**Rattus norvegicus Envoplakin (Evpl) [G3V765]**

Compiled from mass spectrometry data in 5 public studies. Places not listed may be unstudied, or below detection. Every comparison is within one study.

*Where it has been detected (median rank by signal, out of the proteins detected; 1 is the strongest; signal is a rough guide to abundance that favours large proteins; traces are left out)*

- lung | rank 2300 of 7600 (2 studies, 1900 to 2700)
- left atrium | rank 3200 of 5600 (1 study)
- left ventricle | rank 3300 of 5400 (1 study)
- INS-1 cells | rank 3200 of 5000 (1 study)
- right atrium | rank 3700 of 5700 (1 study)

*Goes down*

- rat INS-1E insulinoma cells; thapsigargin 200 nM (16 h) vs untreated: 1.8× (n=2)
- rat INS-1E insulinoma cells; thapsigargin 200 nM (24 h) vs untreated: 2.4× (n=2)